**Plasma metabolites (positive ion mode) in human HPV-unrelated head and neck cancer before SBRT plus durvalumab, later non-responders**

Patients with p16-negative head and neck squamous cell carcinoma gave blood before neoadjuvant therapy combining stereotactic body radiation therapy with durvalumab, an anti-PD-L1 checkpoint inhibitor, ahead of surgery. Plasma from those later judged non-responders was analysed by liquid chromatography–mass spectrometry in positive ion mode, which captures amino acids, acylcarnitines and related compounds.

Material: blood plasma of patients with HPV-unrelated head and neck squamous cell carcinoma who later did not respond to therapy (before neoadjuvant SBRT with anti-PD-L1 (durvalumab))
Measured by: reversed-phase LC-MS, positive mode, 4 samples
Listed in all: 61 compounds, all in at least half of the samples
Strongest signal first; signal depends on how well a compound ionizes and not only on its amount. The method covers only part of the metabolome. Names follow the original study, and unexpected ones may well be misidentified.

Valine; Proline; Carnitine; Creatinine; Leucine or Isoleucine; CAR 2:0; Tryptophan; Choline; Creatine; Tyrosine; 5-Oxoproline; Alanine; Uric acid; Phenylalanine; Methionine; Lysine; Anthranilic acid; N-Methylethanolamine phosphate; Dimethylglycine; CAR 3:0; Arginine; Glutamic acid; CAR 5:0; CAR 10:0; Indolepyruvic acid.
Cysteine; Serine; CAR 10:1; CAR 8:1; N-Acetylornithine; Cystine; Allantoic acid; CAR 8:0; Indole; 5-Hydroxyisouric acid; CAR 4:0; gamma-Glutamylglutamine; Homocysteine; CAR 12:1; Guanine; CAR 4:0;OH; Phosphoserine; Kynurenine; CAR 18:1; Bilirubin; CAR 6:0; CAR 14:1; CAR 16:0; N-Formylkynurenine; CAR 6:0;DC.
CAR 4:0;DC; Phosphocreatine; CAR 5:0;OH; S-Glutathionylcysteine; CAR 14:0; CAR 18:0; Spermidine; IMP; CAR 5:1; CAR 20:4; Spermine.

Valine and proline head the list, with carnitine, creatinine, leucine/isoleucine and acetylcarnitine close behind, as expected for plasma. Tryptophan and its breakdown products kynurenine and N-formylkynurenine are detected, which is relevant because tryptophan catabolism is linked to immune suppression in tumours. Signal strength varies with ionization efficiency, so ranks should not be read as concentrations.